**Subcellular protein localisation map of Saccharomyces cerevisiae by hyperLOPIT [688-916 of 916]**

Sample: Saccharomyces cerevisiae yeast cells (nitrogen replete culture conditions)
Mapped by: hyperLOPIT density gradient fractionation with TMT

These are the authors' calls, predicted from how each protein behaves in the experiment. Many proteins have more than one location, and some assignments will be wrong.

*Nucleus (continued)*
SPT7, SAGA complex subunit SPT7 [P35177]
SQS1, Protein SQS1 [P53866]
SRC1, Inner nuclear membrane protein SRC1 [Q03707]
SRM1, Guanine nucleotide exchange factor SRM1 [P21827]
SRP54, Signal recognition particle subunit SRP54 [P20424]	UniProt's location: cytoplasm and endoplasmic reticulum
SSD1, Protein SSD1 [P24276]
STH1, Nuclear protein STH1/NPS1 [P32597]
STU2, Protein STU2 [P46675]
SUB1, RNA polymerase II transcriptional coactivator SUB1 [P54000]
TAF12, SAGA complex/transcription factor TFIID complex subunit TAF12 [Q03761]
TAF5, SAGA complex/transcription factor TFIID complex subunit TAF5 [P38129]
TAF6, SAGA complex/transcription factor TFIID complex subunit TAF6 [P53040]
TEF1, Elongation factor 1-alpha [P02994]	UniProt's location: cytoplasm and cytoskeleton
TFB1, General transcription and DNA repair factor IIH subunit TFB1 [P32776]
TFG1, Transcription initiation factor IIF subunit alpha [P41895]
THO1, Protein THO1 [P40040]
UTP10, U3 small nucleolar RNA-associated protein 10 [P42945]
UTP13, U3 small nucleolar RNA-associated protein 13 [Q05946]
UTP14, U3 small nucleolar RNA-associated protein 14 [Q04500]
UTP22, U3 small nucleolar RNA-associated protein 22 [P53254]
UTP5, U3 small nucleolar RNA-associated protein 5 [Q04177]
UTP7, U3 small nucleolar RNA-associated protein 7 [P40055]
UTP8, U3 small nucleolar RNA-associated protein 8 [P53276]
UTP9, U3 small nucleolar RNA-associated protein 9 [P38882]
UTR1, NAD(+) kinase [P21373]
VPS51, Vacuolar protein sorting-associated protein 51 [P36116]	UniProt's location: Golgi and endosome membrane
YSH1, Endoribonuclease YSH1 [Q06224]
YTA7, ATPase histone chaperone YTA7 [P40340]
YTM1, Ribosome biogenesis protein YTM1 [Q12024]

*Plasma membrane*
ATO3, Ammonia transport outward protein 3 [Q12359]
AXL2, Axial budding pattern protein 2 [P38928]
FAA1, Long-chain-fatty-acid--CoA ligase 1 [P30624]
FET3, Iron transport multicopper oxidase FET3 [P38993]
FTR1, Plasma membrane iron permease [P40088]
GAS1, 1,3-beta-glucanosyltransferase GAS1 [P22146]
GAS3, Probable 1,3-beta-glucanosyltransferase GAS3 [Q03655]
GAS5, 1,3-beta-glucanosyltransferase GAS5 [Q08193]
GPA1, Guanine nucleotide-binding protein alpha-1 subunit [P08539]
HXT2, High-affinity glucose transporter HXT2 [P23585]
HXT3, Low-affinity glucose transporter HXT3 [P32466]
HXT4, Low-affinity glucose transporter HXT4 [P32467]
NCE102, Non-classical export protein 2 [Q12207]
PDR12, ATP-dependent permease PDR12 [Q02785]
PDR5, Pleiotropic ABC efflux transporter of multiple drugs [P33302]
PMA1, Plasma membrane ATPase 1 [P05030]
PMA2, Plasma membrane ATPase 2 [P19657]
PTR2, Peptide transporter PTR2 [P32901]
RAX1, Bud site selection protein RAX1 [Q08760]
RHO5, GTP-binding protein RHO5 [P53879]
SNQ2, Protein SNQ2 [P32568]
SSO2, Protein SSO2 [P39926]
THI7, Thiamine transporter [Q05998]
YCK1, Casein kinase I homolog 1 [P23291]
YOR1, Oligomycin resistance ATP-dependent permease YOR1 [P53049]
ZRT1, Zinc-regulated transporter 1 [P32804]

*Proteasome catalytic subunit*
PRE1, Proteasome subunit beta type-4 [P22141]
PRE10, Probable proteasome subunit alpha type-7 [P21242]
PRE2, Proteasome subunit beta type-5 [P30656]
PRE3, Proteasome subunit beta type-1 [P38624]
PRE4, Proteasome subunit beta type-7 [P30657]
PRE5, Proteasome subunit alpha type-6 [P40302]
PRE6, Proteasome subunit alpha type-4 [P40303]
PRE7, Proteasome subunit beta type-6 [P23724]
PRE8, Proteasome subunit alpha type-2 [P23639]
PRE9, Proteasome subunit alpha type-3 [P23638]
PUP1, Proteasome subunit beta type-2 [P25043]
PUP2, Proteasome subunit alpha type-5 [P32379]
PUP3, Proteasome subunit beta type-3 [P25451]
SCL1, Proteasome subunit alpha type-1 [P21243]

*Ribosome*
DBP2, ATP-dependent RNA helicase DBP2 [P24783]
EGD1, Nascent polypeptide-associated complex subunit beta-1 [Q02642]
LSO2, Protein LSO2 [Q3E772]
MAP1, Methionine aminopeptidase 1 [Q01662]
NAT1, N-terminal acetyltransferase A complex subunit NAT1 [P12945]
RFC5, Replication factor C subunit 5 [P38251]	UniProt's location: nucleus
RLI1, Translation initiation factor RLI1 [Q03195]
RPL10, Large ribosomal subunit protein uL16 [P41805]
RPL11A, Large ribosomal subunit protein uL5A [P0C0W9]
RPL12A, Large ribosomal subunit protein uL11A [P0CX53]
RPL14A, Large ribosomal subunit protein eL14A [P36105]
RPL14B, Large ribosomal subunit protein eL14B [P38754]
RPL15A, Large ribosomal subunit protein eL15A [P05748]
RPL15B, Large ribosomal subunit protein eL15B [P54780]
RPL16A, Large ribosomal subunit protein uL13A [P26784]
RPL16B, Large ribosomal subunit protein uL13B [P26785]
RPL17A, Large ribosomal subunit protein uL22A [P05740]
RPL18A, Large ribosomal subunit protein eL18A [P0CX49]
RPL19A, Large ribosomal subunit protein eL19A [P0CX82]
RPL1A, Large ribosomal subunit protein uL1A [P0CX43]
RPL20A, Large ribosomal subunit protein eL20A [P0CX23]
RPL21A, Large ribosomal subunit protein eL21A [Q02753]
RPL22A, Large ribosomal subunit protein eL22A [P05749]
RPL23A, Large ribosomal subunit protein uL14A [P0CX41]
RPL24A, Large ribosomal subunit protein eL24A [P04449]
RPL24B, Large ribosomal subunit protein eL24B [P24000]
RPL25, Large ribosomal subunit protein uL23 [P04456]
RPL26A, Large ribosomal subunit protein uL24A [P05743]
RPL26B, Large ribosomal subunit protein uL24B [P53221]
RPL27A, Large ribosomal subunit protein eL27A [P0C2H6]
RPL28, Large ribosomal subunit protein uL15 [P02406]
RPL29, Large ribosomal subunit protein eL29 [P05747]
RPL2A, Large ribosomal subunit protein uL2A [P0CX45]
RPL3, Large ribosomal subunit protein uL3 [P14126]
RPL30, Large ribosomal subunit protein eL30 [P14120]
RPL32, Large ribosomal subunit protein eL32 [P38061]
RPL33A, Large ribosomal subunit protein eL33A [P05744]
RPL33B, Large ribosomal subunit protein eL33B [P41056]
RPL34B, Large ribosomal subunit protein eL34B [P40525]
RPL35A, Large ribosomal subunit protein uL29A [P0CX84]
RPL36B, Large ribosomal subunit protein eL36B [O14455]
RPL37A, Large ribosomal subunit protein eL37A [P49166]
RPL37B, Large ribosomal subunit protein eL37B [P51402]
RPL38, Large ribosomal subunit protein eL38 [P49167]
RPL42A, Large ribosomal subunit protein eL42A [P0CX27]
RPL43A, Large ribosomal subunit protein eL43A [P0CX25]
RPL4A, Large ribosomal subunit protein uL4A [P10664]
RPL5, Large ribosomal subunit protein uL18 [P26321]
RPL6A, Large ribosomal subunit protein eL6A [Q02326]
RPL6B, Large ribosomal subunit protein eL6B [P05739]
RPL8A, Large ribosomal subunit protein eL8A [P17076]
RPL8B, Large ribosomal subunit protein eL8B [P29453]
RPL9A, Large ribosomal subunit protein uL6A [P05738]
RPL9B, Large ribosomal subunit protein uL6B [P51401]
RPP0, Large ribosomal subunit protein uL10 [P05317]
RPP1A, Large ribosomal subunit protein P1A [P05318]
RPP1B, Large ribosomal subunit protein P1B [P10622]
RPP2A, Large ribosomal subunit protein P2A [P05319]
RPP2B, Large ribosomal subunit protein P2B [P02400]
RPS10B, Small ribosomal subunit protein eS10B [P46784]
RPS11A, Small ribosomal subunit protein uS17A [P0CX47]
RPS12, Small ribosomal subunit protein eS12 [P48589]
RPS13, Small ribosomal subunit protein uS15 [P05756]
RPS15, Small ribosomal subunit protein uS19 [Q01855]
RPS16A, Small ribosomal subunit protein uS9A [P0CX51]
RPS17A, Small ribosomal subunit protein eS17A [P02407]
RPS18A, Small ribosomal subunit protein uS13A [P0CX55]
RPS19A, Small ribosomal subunit protein eS19A [P07280]
RPS1A, Small ribosomal subunit protein eS1A [P33442]
RPS1B, Small ribosomal subunit protein eS1B [P23248]
RPS2, Small ribosomal subunit protein uS5 [P25443]
RPS20, Small ribosomal subunit protein uS10 [P38701]
RPS22A, Small ribosomal subunit protein uS8A [P0C0W1]
RPS23A, Small ribosomal subunit protein uS12A [P0CX29]
RPS24A, Small ribosomal subunit protein eS24A [P0CX31]
RPS25B, Small ribosomal subunit protein eS25B [P0C0T4]
RPS26A, Small ribosomal subunit protein eS26A [P39938]
RPS26B, Small ribosomal subunit protein eS26B [P39939]
RPS27A, Small ribosomal subunit protein eS27A [P35997]
RPS28B, Small ribosomal subunit protein eS28B [P0C0X0]
RPS29A, Small ribosomal subunit protein uS14A [P41057]
RPS29B, Small ribosomal subunit protein uS14B [P41058]
RPS3, Small ribosomal subunit protein uS3 [P05750]
RPS30A, Small ribosomal subunit protein eS30A [P0CX33]
RPS31, Ubiquitin-ribosomal protein eS31 fusion protein [P05759]
RPS4A, Small ribosomal subunit protein eS4A [P0CX35]
RPS5, Small ribosomal subunit protein uS7 [P26783]
RPS6A, Small ribosomal subunit protein eS6A [P0CX37]
RPS7A, Small ribosomal subunit protein eS7A [P26786]
RPS7B, Small ribosomal subunit protein eS7B [P48164]
RPS8A, Small ribosomal subunit protein eS8A [P0CX39]
STM1, Suppressor protein STM1 [P39015]
XRN1, 5'-3' exoribonuclease 1 [P22147]
ZUO1, Zuotin [P32527]

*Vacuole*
ADP1, Probable ATP-dependent permease [P25371]	UniProt's location: endoplasmic reticulum
AMS1, Alpha-mannosidase [P22855]
AST1, Protein AST1 [P35183]
AVT3, Vacuolar amino acid transporter 3 [P36062]
AVT6, Vacuolar amino acid transporter 6 [P40074]
BPT1, Bile pigment transporter 1 [P14772]
CCC1, Protein CCC1 [P47818]
COT1, Vacuolar zinc transporter COT1 [P32798]
CSC1, Calcium permeable stress-gated cation channel 1 [Q06538]
DAP2, Dipeptidyl aminopeptidase B [P18962]
FET5, Iron transport multicopper oxidase FET5 [P43561]	UniProt's location: cell membrane
FMP42, Protein FMP42 [Q04991]
FOL2, GTP cyclohydrolase 1 [P51601]
FRA1, Putative Xaa-Pro aminopeptidase FRA1 [Q07825]	UniProt's location: cytoplasm
FTH1, Iron transporter FTH1 [P38310]
IVY1, Protein IVY1 [Q04934]
KOG1, Target of rapamycin complex 1 subunit KOG1 [P38873]
LST8, Target of rapamycin complex subunit LST8 [P41318]
MEH1, Protein MEH1 [Q02205]
NCR1, NPC intracellular sterol transporter 1-related protein 1 [Q12200]
NYV1, Vacuolar v-SNARE NYV1 [Q12255]
PEP5, E3 ubiquitin-protein ligase PEP5 [P12868]
PFF1, Vacuolar membrane protease [P38244]
PHO8, Repressible alkaline phosphatase [P11491]
PHO91, Low-affinity phosphate transporter PHO91 [P27514]
PMC1, Calcium-transporting ATPase 2 [P38929]
RMD1, Sporulation protein RMD1 [Q03441]	UniProt's location: cytoplasm
RTC5, Restriction of telomere capping protein 5 [Q12108]	UniProt's location: cytoplasm
SEA4, SEH-associated protein 4 [P38164]
SLM4, Protein SLM4 [P38247]
SMF3, Iron transporter SMF3 [Q12078]
SYG1, Protein SYG1 [P40528]	UniProt's location: cell membrane
TOR1, Serine/threonine-protein kinase TOR1 [P35169]
VAC8, Vacuolar protein 8 [P39968]
VAM6, Vacuolar morphogenesis protein 6 [Q07468]
VBA1, Vacuolar basic amino acid transporter 1 [Q04301]
VBA4, Vacuolar basic amino acid transporter 4 [Q04602]
VCX1, Vacuolar calcium ion transporter [Q99385]
VHC1, Vacuolar cation-chloride cotransporter 1 [P38329]
VMA16, V-type proton ATPase subunit c'' [P23968]
VMA3, V-type proton ATPase subunit c [P25515]
VMA6, V-type proton ATPase subunit d [P32366]
VPH1, V-type proton ATPase subunit a, vacuolar isoform [P32563]
VPS15, Serine/threonine-protein kinase VPS15 [P22219]
VPS16, Vacuolar protein sorting-associated protein 16 [Q03308]
VPS34, Phosphatidylinositol 3-kinase VPS34 [P22543]
VPS41, Vacuolar protein sorting-associated protein 41 [P38959]
VPS62, Vacuolar protein sorting-associated protein 62 [P53285]
VTC1, Vacuolar transporter chaperone complex subunit 1 [P40046]
VTC3, Vacuolar transporter chaperone 3 complex subunit 3 [Q02725]
VTC4, Vacuolar transporter chaperone complex subunit 4 [P47075]
YBR241C, Probable metabolite transport protein YBR241C [P38142]
YBT1, ATP-dependent bile acid permease [P32386]
YCF1, Metal resistance protein YCF1 [P39109]
YCK3, Casein kinase I homolog 3 [P39962]
YGL114W, Putative oligopeptide transporter YGL114W [P53134]
YGR266W, Uncharacterized protein YGR266W [P53326]
YJR124C, Uncharacterized membrane protein YJR124C [P47159]
YLR001C, FAS1 domain-containing protein YLR001C [Q07895]
YML018C, Uncharacterized vacuolar membrane protein YML018C [Q03730]
YMR160W, Uncharacterized protein YMR160W [Q03823]
YNL115C, Uncharacterized vacuolar membrane protein YNL115C [P53925]
YPK9, Vacuolar cation-transporting ATPase YPK9 [Q12697]
YPQ1, Vacuolar lysine transporter YPQ1 [Q12010]
YRO2, Protein YRO2 [P38079]
YVC1, Calcium channel YVC1 [Q12324]